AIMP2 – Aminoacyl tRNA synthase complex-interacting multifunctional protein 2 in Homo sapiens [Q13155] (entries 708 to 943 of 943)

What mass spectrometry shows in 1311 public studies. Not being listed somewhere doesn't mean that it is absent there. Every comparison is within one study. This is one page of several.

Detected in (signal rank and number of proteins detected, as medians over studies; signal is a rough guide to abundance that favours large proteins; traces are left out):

  amniotic fluid cells; rank 1600 of 2700 (1 study)
  skin; rank 1800 of 3700 (7 studies, 860 to 2600)
  esophagus; rank 2300 of 5900 (2 studies, 1900 to 2800)
  skeletal muscle; rank 1400 of 2200 (9 studies, middle half 780 to 1600)
  D283 Med cells; rank 3000 of 9600 (1 study)
  pleura; rank 2300 of 5500 (1 study)
  stem cell-derived cerebral organoids; rank 2300 of 5600 (1 study)
  iPSC-derived podocytes; rank 1800 of 3400 (1 study)
  intermediate monocytes; rank 2000 of 4100 (1 study)
  CuFi-5 cells; rank 1900 of 3700 (1 study)
  esophageal epithelium; rank 1500 of 2500 (1 study)
  kidney; rank 1900 of 3900 (5 studies, 1400 to 2800)
  parietal cortex; rank 1900 of 3700 (1 study)
  CD3+ T cells; rank 1700 of 3100 (1 study)
  occipital cortex; rank 1900 of 3800 (1 study)
  skeletal muscle fibers; rank 1500 of 2300 (4 studies, 1000 to 1800)
  skull; rank 2000 of 4200 (2 studies, 1100 to 3000)
  HFE145 cells; rank 1500 of 2400 (1 study)
  hepatocyte spheroids; rank 1800 of 3200 (3 studies, 1300 to 2000)
  N/TERT-1 keratinocytes; rank 2600 of 6900 (1 study)
  pancreatic β-like cell spheroids; rank 1500 of 2400 (1 study)
  craniopharyngioma; rank 1900 of 3600 (1 study)
  OCI cells; rank 1700 of 2900 (1 study)
  WI-38 cells; rank 1600 of 2500 (1 study)
  frontal cortex; rank 1900 of 3700 (3 studies, 1700 to 2100)
  NUGC-4 cells; rank 1500 of 2300 (1 study)
  neuroepithelial stem cells; rank 1800 of 3200 (1 study)
  low-density neutrophils; rank 1800 of 3200 (1 study)
  temporal cortex; rank 2200 of 4800 (2 studies, 1500 to 2900)
  regulatory T cells; rank 1800 of 3100 (1 study)
  temporal artery; rank 2100 of 4200 (1 study)
  fibroblasts (Homo sapiens with Human betaherpesvirus 5); rank 2700 of 6900 (1 study)
  dermis; rank 1600 of 2500 (2 studies, 1400 to 1800)
  temporal lobe; rank 2000 of 3800 (1 study)
  testis; rank 2500 of 5700 (1 study)
  white matter; rank 2400 of 5200 (2 studies, 1900 to 2900)
  cerebellum; rank 2100 of 3900 (1 study)
  liver spheroids; rank 2600 of 5900 (1 study)
  NLF cells; rank 2000 of 3600 (1 study)
  neural stem cell spheroids; rank 1700 of 2600 (1 study)
  medulloblastoma tumor; rank 3100 of 8300 (1 study)
  prostate; rank 1700 of 2500 (3 studies, 930 to 2100)
  exocrine pancreas parenchyma; rank 1700 of 2500 (1 study)
  rectal cancer; rank 2200 of 4000 (1 study)
  thymus; rank 1900 of 3100 (1 study)
  skin mast cells; rank 1800 of 2900 (1 study)
  tumor-associated macrophages; rank 2300 of 4700 (2 studies, 1200 to 3500)
  conventional CD4+ T cells; rank 1900 of 3000 (1 study)
  ileum; rank 2000 of 3500 (1 study)
  blood platelets; rank 2100 of 3700 (2 studies, 1800 to 2300)
  adipose tissue mast cells; rank 1900 of 3000 (1 study)
  interventricular septum; rank 2600 of 5400 (1 study)
  trophectoderm stem cells; rank 1900 of 3000 (1 study)
  kidney tubules; rank 2500 of 5000 (1 study)
  PC-3 and PC-3M cells; rank 1800 of 2600 (1 study)
  placental villi; rank 2000 of 3200 (1 study)
  MFM223 and MDA-MB-231 cells; rank 3000 of 6900 (1 study)
  pancreatic tumor epithelium; rank 2000 of 3200 (1 study)
  peripheral blood mononuclear cells; rank 2800 of 6100 (4 studies, 1300 to 4200)
  hepatic progenitor cells; rank 2100 of 3400 (1 study)
  heart; rank 2000 of 3100 (2 studies, 1300 to 2700)
  placental villi (Homo sapiens with Zika virus); rank 2000 of 3200 (1 study)
  iPSC-derived cardioids; rank 2400 of 4600 (1 study)
  nasal mucosa; rank 2300 of 4000 (1 study)
  carotid atherosclerotic plaque; rank 2400 of 4400 (1 study)
  aortic valve; rank 2300 of 3800 (1 study)
  HFF cells infected with parasites (Toxoplasma gondii with Homo sapiens); rank 2400 of 4000 (1 study)
  honeycomb cyst airway; rank 2200 of 3500 (1 study)
  platelets; rank 2200 of 3500 (4 studies)
  hippocampus; rank 2400 of 4200 (3 studies, 2100 to 2600)
  glioblastoma tumor; rank 2100 of 3100 (1 study)
  MEL202 R625G-DEG cells; rank 3400 of 7900 (1 study)
  sensorimotor cortex; rank 2200 of 3200 (1 study)
  mammary xenograft tumor (Homo sapiens with Mus musculus); rank 3600 of 8100 (1 study)
  entorhinal cortex; rank 2700 of 4800 (1 study)
  Purkinje cells; rank 2300 of 3400 (1 study)
  CA1 region of hippocampus; rank 2900 of 5300 (1 study)
  occipital artery; rank 2600 of 4200 (1 study)
  perirhinal cortex; rank 2900 of 4900 (1 study)
  cervical squamous cell carcinoma cells; rank 3500 of 6300 (1 study)
  skin tumor; rank 3700 of 6500 (1 study)
  metastatic pancreatic ductal adenocarcinoma tumor; rank 4200 of 7000 (1 study)

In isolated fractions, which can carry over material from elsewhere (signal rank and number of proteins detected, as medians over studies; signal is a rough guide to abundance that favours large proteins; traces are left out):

  HEK293 cells, polysome fractions 9-10; rank 82 of 2900 (1 study)
  IMR-90 cells, insoluble fraction; rank 270 of 7300 (1 study)
  T128 cells, cell surface; rank 190 of 2800 (1 study)
  HEK293 cells, polysome fractions 11-20; rank 210 of 2300 (1 study)
  HEK293T cells, REEP5-positive ER membrane vesicles; rank 340 of 3700 (1 study)
  Huh7 cells, polysomes (Homo sapiens with Zika virus); rank 180 of 960 (1 study)
  Huh7 cells, polysomes (Homo sapiens with Dengue virus); rank 180 of 880 (1 study)
  Huh7 cells, polysomes; rank 200 of 990 (1 study)
  MIHA cells, extracellular vesicles; rank 280 of 1800 (1 study)
  NGP cells, plasma membrane; rank 500 of 5500 (1 study)
  engineered vascular tissue, ECM-enriched extract (guanidine); rank 620 of 7800 (1 study)
  Huh7 cells, polysomes (Homo sapiens with Poliovirus); rank 230 of 990 (1 study)
  L363 cells, cell surface; rank 420 of 3000 (1 study)
  ARH-77 cells, cell surface; rank 400 of 2500 (1 study)
  virions (Zaire ebolavirus with Homo sapiens); rank 490 of 3300 (1 study)
  MM.1S cells, cell surface; rank 510 of 2900 (1 study)
  MDA-MB-231 cells, sheddome supernatant; rank 440 of 2100 (1 study)
  Jurkat cells, extracellular vesicles; rank 620 of 4100 (2 studies, 420 to 820)
  AMO-1 cells, cell surface; rank 530 of 3000 (2 studies, 350 to 710)
  HEK293 cells, exported nanoparticle-condensate complexes; rank 490 of 2500 (1 study)
  RPMI 8226 cells, cell surface; rank 540 of 2900 (2 studies, 430 to 640)
  HEK293F cells, cytoplasm; rank 790 of 5700 (1 study)
  BV-173 cells, cell surface; rank 540 of 2500 (1 study)
  KOPN-8 cells, cell surface; rank 510 of 2100 (1 study)
  fibroblasts, cytosol (Homo sapiens with Murine respirovirus); rank 850 of 5900 (1 study)
  HepG2 cells, mitochondria; rank 450 of 1700 (1 study)
  fibroblasts, cytosol; rank 870 of 6100 (1 study)
  HEK293F cells, sucrose cushion pellet; rank 510 of 2000 (1 study)
  HEK293T cells, microsomes; rank 930 of 6400 (1 study)
  engineered vascular tissue, soluble extract; rank 1100 of 8100 (1 study)
  iPSC-derived cardiac fibroblast matrix, decellularized extracellular matrix; rank 900 of 5700 (1 study)
  MCF-7 cells, extracellular vesicles; rank 600 of 2400 (2 studies, 470 to 730)
  U2OS cells, mitochondria-enriched membranes; rank 780 of 3900 (1 study)
  HEK293T cells, FUS droplets; rank 640 of 2400 (1 study)
  EBV B lymphoblastoid cells, cell surface; rank 690 of 2700 (1 study)
  BLaER1 cells, chromatin; rank 930 of 4800 (1 study)
  HCT116 cells, cytoplasm; rank 740 of 3000 (2 studies, 720 to 760)
  K562 cells, NP-40-soluble fraction; rank 1000 of 5400 (1 study)
  SUP-B15 cells, cell surface; rank 660 of 2300 (1 study)
  RS4;11 cells, cell surface; rank 730 of 2600 (1 study)
  HEK293 cells, mitochondria; rank 1000 of 5200 (2 studies, 840 to 1200)
  BEL-1 cells, cell surface; rank 690 of 2300 (1 study)
  HEK293 cells, soluble fraction; rank 960 of 4300 (1 study)
  HEK293 cells, cytosol; rank 860 of 3500 (1 study)
  MDA-MB-231 cells, cytosol; rank 960 of 4200 (1 study)
  HEK293 cells, Sarkosyl-soluble fraction; rank 880 of 3300 (1 study)
  naive pluripotent stem cells, chromatin; rank 1100 of 5600 (1 study)
  Kelly cells, plasma membrane; rank 890 of 3400 (1 study)
  LNCaP cells, extracellular vesicles; rank 1000 of 3800 (1 study)
  HEK293 cells, chromatin; rank 1200 of 4500 (1 study)
  neuroblastoma xenograft, plasma membrane; rank 1100 of 4300 (1 study)
  vascular smooth muscle cells, extracellular vesicles; rank 1100 of 3900 (1 study)
  foreskin fibroblasts, cytoplasm; rank 1400 of 5900 (1 study)
  rhabdomyosarcoma cells, membranes; rank 1200 of 4500 (1 study)
  retinal pigment epithelium, mitochondria-enriched fraction; rank 1200 of 4100 (1 study)
  NLF cells, plasma membrane; rank 1200 of 4300 (1 study)
  IMR-90 cells, soluble fraction; rank 1600 of 7100 (1 study)
  MDA-MB-231 cells, nucleus; rank 1300 of 4600 (1 study)
  SK-N-BE(2)-C cells, plasma membrane; rank 1400 of 4900 (1 study)
  Huh7 cells, cytoplasm; rank 1500 of 5700 (1 study)
  LAPC-4 cells, extracellular vesicles; rank 1600 of 5600 (1 study)
  LS1034 cells, culture medium; rank 1600 of 5700 (1 study)
  cerebral cortex, microvessels; rank 1800 of 6100 (1 study)

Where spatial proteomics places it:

  cytosol; U2OS cells, NCI-H1975 cells, NCI-H727 cells, THP-1 cells

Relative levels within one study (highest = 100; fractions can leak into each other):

  NUGC cells 100, MKN cells 91, HFE cells 34
  pelvis 100, vertebra 77, skull 40
  adipocytes 100, stromal vascular fraction 61, white adipose tissue 49
  Panc 10.05 cells 100, PANC-1 cells 75, SW1990 cells 56, MIA PaCa-2 cells 49, down to HPAC cells 42
  HuH-1 cells 100, HepG2 cells 92, Huh-6 cells 86, HLF cells 79, down to PH5CH-LTm cells 33
  PANC-1 cells 100, PANC-1 and stellate cell co-culture 85, pancreatic stellate cells 20
  PANC-1 and stellate cell co-culture 100, PANC-1 cells 99, pancreatic stellate cells 46
  fractions of neural stem cells: cytosol 100, whole 97, nucleus 34
  fractions of HEK293T cells: REEP5-positive ER membrane vesicles 100, microsomes 39, whole 17
  fractions of MDA-MB-231 cells: small extracellular vesicles 100, blebbisomes 61, motile vesicles 39, large extracellular vesicles 20

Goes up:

  actinomycin D + nutlin-3a vs untreated [human A549 lung carcinoma cells (lysate)]: 2.6× (n=3)
  EBV infection (2 days) vs uninfected [primary B cells isolated from human peripheral blood and cultured]: 1.4× (n=3)
  EBV infection (4 days) vs uninfected [primary B cells isolated from human peripheral blood and cultured]: 1.9× (n=3)
  EBV infection (7 days) vs uninfected [primary B cells isolated from human peripheral blood and cultured]: 1.7× (n=3)
  EBV infection (14 days) vs uninfected [primary B cells isolated from human peripheral blood and cultured]: 1.6× (n=3)
  EBV infection (28 days) vs uninfected [primary B cells isolated from human peripheral blood and cultured]: 1.7× (n=3)
  triple-negative breast tumor vs matched adjacent non-tumor tissue [surgically resected breast tissue from patients with triple-negative breast cancer]: 2.2× (n=9)
  SARS-CoV-2 infection (24 h) vs mock [human Calu-3 cells]: 1.5× (n=3)
  colon tumour vs non-tumour mucosa [extracellular vesicles isolated from the interstitium of human colon tissue]: 1.7× (n=10)
  active eosinophilic esophagitis vs controls without active disease [esophageal biopsies from people]: 1.7× (n=15)
  Barrett's esophagus vs normal esophagus [esophageal biopsies from humans]: 2.7× (n=5)
  IL-1β vs vehicle control [human HaCaT keratinocyte cell pellets]: 1.8× (n=5)
  HNF4A DNA-binding domain deletion vs wild type, at day 16 [immature hepatocytes (day 16 of differentiation) derived from human embryonic stem cells]: 2.4× (n=4)
  day 1 vs day 0 of neuronal differentiation [H9 human embryonic stem cells differentiating into induced neurons by NGN2 induction]: 1.7× (n=2)
  day 2 vs day 0 of neuronal differentiation [H9 human embryonic stem cells differentiating into induced neurons by NGN2 induction]: 1.8× (n=2)
  day 4 vs day 0 of neuronal differentiation [H9 human embryonic stem cells differentiating into induced neurons by NGN2 induction]: 1.5× (n=2)
  day 8 vs day 0 of neuronal differentiation [H9 human embryonic stem cells differentiating into induced neurons by NGN2 induction]: 1.5× (n=2); this study has 2 more such comparisons
  IGF1 supplementation vs none, day 3 of differentiation [primary human myotubes differentiated in culture from skeletal muscle myoblasts in serum-free medium]: 1.9× (n=4)
  IGF1 supplementation vs none, day 5 of differentiation [primary human myotubes differentiated in culture from skeletal muscle myoblasts in serum-free medium]: 2× (n=4)
  IGF1 supplementation vs none, day 7 of differentiation [primary human myotubes differentiated in culture from skeletal muscle myoblasts in serum-free medium]: 1.6× (n=4)
  IGF1 supplementation vs none, day 8 of differentiation [primary human myotubes differentiated in culture from skeletal muscle myoblasts in serum-free medium]: 1.5× (n=4); this study has 4 more such comparisons
  day 59 duct-like organoids vs day 13 pancreatic progenitors [pancreatic cells differentiated in vitro from human embryonic stem cell line HUES8]: 1.3× (n=3)
  leiomyosarcoma vs undifferentiated pleomorphic sarcoma [formalin-fixed paraffin-embedded soft tissue sarcoma tumours from patients]: 1.9× (n=10)
  reconditioning with whole blood vs decellularized [tissue-engineered human veins]: 1.4× (n=15)

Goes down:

  TWS119 (7 µmol/L) vs DMSO [chronically stimulated human primary CD8+ T cells expanded in culture]: 1.7× (n=3)
  3D bioreactor vs 2D plate culture, exomeres [conditioned medium of human DiFi colorectal cancer cells]: 5.7× (n=3)
  embryoid body differentiation vs undifferentiated stem cells [embryoid bodies differentiated from human H9 embryonic stem cells vs human H9 embryonic stem cells]: 1.4× (n=3)
  embryoid body differentiation vs undifferentiated stem cells [embryoid bodies differentiated from human HS980 embryonic stem cells vs human HS980 embryonic stem cells]: 1.4× (n=3)
  ADAM12S overexpression vs ZsGreen control [human H1688 small cell lung cancer cells stably expressing ZsGreen]: 1.6× (n=3)
  day 12 of hepatogenic differentiation vs day 0 undifferentiated [human induced pluripotent stem cells undergoing hepatogenic differentiation]: 2.1× (n=4)
  day 12 of HC3X differentiation vs day 0 undifferentiated [human induced pluripotent stem cells undergoing hepatogenic differentiation]: 2.2× (n=4)
  day 20 of HC3X differentiation vs day 0 undifferentiated [human induced pluripotent stem cells undergoing hepatogenic differentiation]: 2.1× (n=4)
  Ngn2-induced neurons (18 days) vs hiPSCs [human hiPSC-derived Ngn2-induced neurons vs human hiPSCs]: 2.7× (n=2)
  9 days of differentiation vs undifferentiated iPSCs [human iPSC-derived NGN2-induced glial-free excitatory neurons (igNeurons) differentiated from iPSCs]: 2.3× (n=3)
  day 40 neurons vs undifferentiated iPSCs [human iPSC-derived NGN2-induced glial-free excitatory neurons (igNeurons) differentiated from iPSCs]: 2× (n=3)
  iPSC 201B7 vs parental dermal fibroblasts [human induced pluripotent stem cells 201B7 vs human dermal fibroblasts HDF1388 in culture]: 1.7× (n=3)
  pro-fibrotic conditions (no bFGF, higher seeding density) vs control (bFGF) [decellularized extracellular matrix deposited by iPSC-derived cardiac fibroblasts]: 2× (n=3)
  day 7 of differentiation vs day 0 iPSCs [human Ff-I01 iPSCs differentiated into hepatocyte-like cells in 2D culture]: 1.4× (n=3)
  day 9 of differentiation vs day 0 iPSCs [human Ff-I01 iPSCs differentiated into hepatocyte-like cells in 2D culture]: 1.5× (n=3)
  day 11 of differentiation vs day 0 iPSCs [human Ff-I01 iPSCs differentiated into hepatocyte-like cells in 2D culture]: 1.6× (n=3)
  day 13 of differentiation vs day 0 iPSCs [human Ff-I01 iPSCs differentiated into hepatocyte-like cells in 2D culture]: 1.8× (n=3); this study has 2 more such comparisons
  day 15 of differentiation vs day 0, wild type [human LUHMES cells differentiated towards neurons in culture]: 2× (n=3)
  CL1-5 cell line vs CL1-0 cell line [membrane proteins from human lung adenocarcinoma cell lines]: 4× (n=3)
  co-culture with neural progenitor cells vs spheroids alone [human MCF-7 breast cancer cells FACS-sorted from 3D spheroids]: 1.4× (n=4)
  wild-type CXCR4 overexpression vs control [human MDA-MB-231 breast cancer cells]: 8.2× (n=3)
  day 120 vs day 40 in hSYN1::dTomato+ neurons [hSYN1::dTomato-positive cells FACS-sorted from telencephalic organoids grown from human H9 dual reporter stem cells]: 1.3× (n=3)
  500 nM brequinar (7 days) vs DMSO [human PaTu-8902 pancreatic cancer cells]: 1.4× (n=3)
  5 uM brequinar (7 days) vs DMSO [human PaTu-8902 pancreatic cancer cells]: 1.3× (n=3)
  PC3 prostate cancer cells vs benign RWPE-1 cells, both in MEM [human PC3 prostate cancer cells vs human RWPE-1 benign prostate epithelial cells]: 1.7× (n=3)
  day 8 vs day 0 of neuronal induction, 2D culture [human ReNcell neural stem cells differentiated into neurons]: 1.3× (n=2)
  day 18 vs day 0 of neuronal induction, 2D culture [human ReNcell neural stem cells differentiated into neurons]: 1.4× (n=2)
  temozolomide for 10 days vs untreated [human U251 glioblastoma cells under continuous temozolomide treatment]: 1.6× (n=5)
  H2O2 (60 min) vs untreated [chromatin fraction of human U2OS cells]: 1.6× (n=4)

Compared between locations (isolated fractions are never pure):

  embryonal carcinoma cells vs foreskin fibroblasts [Homo sapiens]: 1.6× higher (n=3)
  density fraction 7 (mitochondria-enriched EVs) vs fraction 4 (endo-lysosomal-enriched EVs) [extracellular vesicles isolated by density gradient from postmortem brain tissue of individuals with Alzheimer's disease]: 2.4× higher (n=8)
  density fraction 8 vs fraction 1 [extracellular vesicles isolated by density gradient from postmortem brain tissue of individuals with Alzheimer's disease]: 5.1× higher (n=5)
  nucleus vs cytosol, resting cells [Homo sapiens CD4+ T cells]: 3.3× lower (n=3)
  membrane/organelle fraction vs cytosol, resting cells [Homo sapiens CD4+ T cells]: 3× lower (n=3)
  nucleus vs cytoplasm in mock-infected cells [Homo sapiens cultured cells]: 1.6× lower (n=4)
  supermeres vs extracellular vesicle pellet, 2D culture [conditioned medium of human DiFi colorectal cancer cells]: 5.9× lower (n=3)
  exomeres vs extracellular vesicle pellet, 3D culture [conditioned medium of human DiFi colorectal cancer cells]: 6.4× lower (n=3)
  supermeres vs extracellular vesicle pellet, 3D culture [conditioned medium of human DiFi colorectal cancer cells]: 7.9× lower (n=3)
  foreskin fibroblasts vs H9 embryonic stem cells [Homo sapiens]: 1.3× lower (n=3)
  foreskin fibroblasts vs HS980 embryonic stem cells [Homo sapiens]: 1.3× lower (n=3)
  nuclear vs cytoplasmic fraction, mock-infected [Homo sapiens foreskin fibroblasts]: 3.6× lower (n=3)
  plasma membrane vs crude membrane in hCMEC/D3 cells [Homo sapiens hCMEC/D3 cells]: 1.9× lower (n=3)
  nuclear fraction vs cytoplasmic fraction [Homo sapiens HEK293F cells]: 2.7× lower (n=4)
  microsomes vs cell lysate [human HEK293T cells expressing cleavable epitope-tagged REEP5]: 2× higher (n=3)
  MoVes vs small EVs [extracellular vesicles from human MDA-MB-231 breast cancer cells]: 2.4× lower (n=3)
  nucleus vs whole cell input [human neural stem cells]: 2.7× lower (n=4)
  nucleus vs cytosol [human neural stem cells]: 2.9× lower (n=4)
  PC3 vs 22RV1 cells, both vehicle controls in full medium [Homo sapiens]: 2× lower (n=2)
  RKO cells vs iPSCs [Homo sapiens]: 1.4× lower (n=3)
  SCC-25 cells vs HSC-6 cells [Homo sapiens]: 2.3× lower (n=3)
  skull vs pelvis [Homo sapiens]: 2.3× lower (n=15)
  skull vs vertebra [Homo sapiens]: 1.9× lower (n=15)
  small membrane-bound remnants vs cell lysate [human SW480 colorectal cancer cells]: 2.2× higher (n=3)
  fibroblast-like synoviocytes vs mesenchymal stromal cells [Homo sapiens]: 2× lower (n=5)
  extracellular vesicles vs whole cell lysate [Homo sapiens trophectoderm stem cells]: 2× higher (n=6)

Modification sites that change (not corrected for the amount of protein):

  S51 phosphorylation (Q13155): USP7 inhibitor (2 h) vs untreated [human retinal pigment epithelial cells]: 1.4× lower (n=3)